**NIP1 Eukaryotic translation initiation factor 3 subunit C in Rhodotorula toruloides**

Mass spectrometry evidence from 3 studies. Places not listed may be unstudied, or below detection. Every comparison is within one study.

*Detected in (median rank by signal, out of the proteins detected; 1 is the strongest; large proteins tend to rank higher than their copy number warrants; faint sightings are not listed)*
- cultured cells | #350 of 2800 (3 studies, 320 to 400)

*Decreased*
- 120 h stationary phase vs 48 h exponential phase [Rhodotorula toruloides cells grown on xylose in batch bioreactors]: 2.3x (n=3)
- 168 h late stationary phase vs 48 h exponential phase [Rhodotorula toruloides cells grown on xylose in batch bioreactors]: 2.4x (n=3)